## F7 Coagulation factor VII in Homo sapiens

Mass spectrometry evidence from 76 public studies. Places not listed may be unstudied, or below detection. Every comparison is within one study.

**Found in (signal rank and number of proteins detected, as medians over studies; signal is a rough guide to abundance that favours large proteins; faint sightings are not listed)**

  Huh7 cells (Homo sapiens with Dengue virus) — rank 52 of 1800 (1 study)
  Huh7 cells (Homo sapiens with Poliovirus) — rank 67 of 1800 (1 study)
  Huh7 cells (Homo sapiens with Zika virus) — rank 70 of 1800 (1 study)
  blood serum — rank 250 of 450 (6 studies, 220 to 320)
  follicular fluid — rank 390 of 980 (1 study)
  blood plasma — rank 290 of 520 (20 studies, middle half 260 to 330)
  carotid atherosclerotic plaque — rank 1100 of 4400 (1 study)
  carotid artery — rank 930 of 2200 (1 study)
  aortic valve — rank 1400 of 3800 (1 study)
  surgical drain fluid — rank 980 of 1700 (1 study)
  amniotic fluid — rank 1100 of 1800 (1 study)
  pelvis bone marrow — rank 1900 of 5500 (1 study)
  skull — rank 1900 of 4200 (2 studies, 900 to 2900)
  hepatocytes — rank 2200 of 4500 (5 studies, 1800 to 2600)
  meninges — rank 2000 of 3100 (1 study)
  skull bone marrow — rank 2300 of 4300 (1 study)
  liver — rank 2500 of 4900 (10 studies, middle half 2400 to 2900)
  hepatocyte spheroids — rank 2400 of 3700 (1 study)
  bronchoalveolar lavage fluid — rank 2700 of 4600 (1 study)
  femoral artery — rank 2400 of 3600 (1 study)
  primary hepatocytes — rank 3200 of 5400 (2 studies, 3100 to 3300)
  liver metastasis — rank 3900 of 7000 (1 study)
  Hep3B2.1-7 cells — rank 4600 of 6600 (1 study)
  HepG2 cells — rank 5400 of 8500 (3 studies, 2700 to 5700)

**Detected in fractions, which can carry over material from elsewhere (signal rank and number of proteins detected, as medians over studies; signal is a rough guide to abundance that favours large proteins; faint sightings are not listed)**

  Huh7 cells, polysomes — rank 120 of 990 (1 study)
  Huh7 cells, polysomes (Homo sapiens with Poliovirus) — rank 140 of 990 (1 study)
  Huh7 cells, polysomes (Homo sapiens with Dengue virus) — rank 140 of 880 (1 study)
  Huh7 cells, polysomes (Homo sapiens with Zika virus) — rank 160 of 960 (1 study)
  blood plasma, depleted of abundant proteins — rank 240 of 1900 (6 studies, 88 to 550)
  blood plasma, extracellular vesicles — rank 350 of 1700 (2 studies, 99 to 600)
  blood serum, depleted of abundant proteins — rank 260 of 870 (3 studies, 190 to 290)

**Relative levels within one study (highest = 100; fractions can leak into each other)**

  hepatocytes 100, Kupffer cells 3

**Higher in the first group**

  cerebrospinal fluid from human patients; subarachnoid hemorrhage vs control: 2.3x (n=4)
  human Huh7 hepatoma cells; 10 mM FAC vs untreated: 1.6x (n=4)
  human Ff-I01 iPSCs differentiated into hepatocyte-like cells in 2D culture; day 9 of differentiation vs day 0 iPSCs: 3.3x (n=3)
  human Ff-I01 iPSCs differentiated into hepatocyte-like cells in 2D culture; day 11 of differentiation vs day 0 iPSCs: 20x (n=3)
  human Ff-I01 iPSCs differentiated into hepatocyte-like cells in 2D culture; day 13 of differentiation vs day 0 iPSCs: 28x (n=3)
  human Ff-I01 iPSCs differentiated into hepatocyte-like cells in 2D culture; day 17 of differentiation vs day 0 iPSCs: 22x (n=2)
  human Ff-I01 iPSCs differentiated into hepatocyte-like cells in 2D culture; day 21 of differentiation vs day 0 iPSCs: 14x (n=3)
  urine of adult people; CKD stage 5 vs healthy controls: 19x (n=6)
  urine of adult people; CKD stage 5 vs CKD stage 1: 6.8x (n=9)
  tissue-engineered human veins; reconditioning with whole blood vs decellularized: 1.9x (n=15)

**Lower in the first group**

  adrenal gland tissue from children; adrenocortical tumour vs normal adrenal tissue: 1.8x (n=32)
  blood plasma fractions of elderly patients after depletion of abundant proteins; activated platelet-rich plasma vs platelet-poor plasma: 1.7x (n=32)
  serum from mothers in a mother-infant cohort; 3 months postpartum vs third trimester of pregnancy: 3.4x (n=22)
  serum from human adults; ARDS vs healthy controls: 1.9x (n=5)
  surgically resected breast tissue from patients with triple-negative breast cancer; triple-negative breast tumor vs matched adjacent non-tumor tissue: 1.7x (n=9)
  3D spheroids of primary human hepatocytes; serum-free substitute vs fetal bovine serum at seeding, 2 weeks culture: 3.7x (n=4)
  polysomes isolated from human Huh7 cells; poliovirus (3 h) vs mock: 2.6x (n=3)
  polysomes isolated from human Huh7 cells; poliovirus (4 h) vs mock: 2.4x (n=3)
  formalin-fixed paraffin-embedded liver tissue from patients with hepatocellular carcinoma; lymphocyte-rich hepatocellular carcinoma vs adjacent normal tissue: 1.9x (n=13)

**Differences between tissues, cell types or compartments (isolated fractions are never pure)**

  Homo sapiens; hepatic stellate cells vs hepatocytes: quantified only in Hepatocytes (n=3)
  Homo sapiens; liver sinusoidal endothelial cells vs hepatocytes: quantified only in Hepatocytes (n=3)
  Homo sapiens; skull vs vertebra: quantified only in Skull (n=15)